**Small molecules identified in an ethanol extract of raw veal (Bos taurus)**

Raw veal, meat from young cattle, was extracted with ethanol and analysed by reverse-phase liquid chromatography with positive-mode tandem mass spectrometry. Compounds were named by matching fragment spectra against reference libraries, which recovers only a small fraction of what the meat contains.

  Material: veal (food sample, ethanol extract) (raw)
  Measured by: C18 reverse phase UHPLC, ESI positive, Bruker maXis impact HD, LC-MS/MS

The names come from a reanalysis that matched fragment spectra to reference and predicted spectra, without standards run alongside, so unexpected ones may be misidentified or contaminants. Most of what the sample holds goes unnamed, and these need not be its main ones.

  Carnosine
  Histidine
  N-Acetylhistidine
  Phenylalanine
  Riboflavin
  Tryptophan

Carnosine, a histidine-containing dipeptide that buffers pH in skeletal muscle, is characteristic of meat, and histidine and N-acetylhistidine belong to the same metabolic family. Riboflavin is a B vitamin found in meat.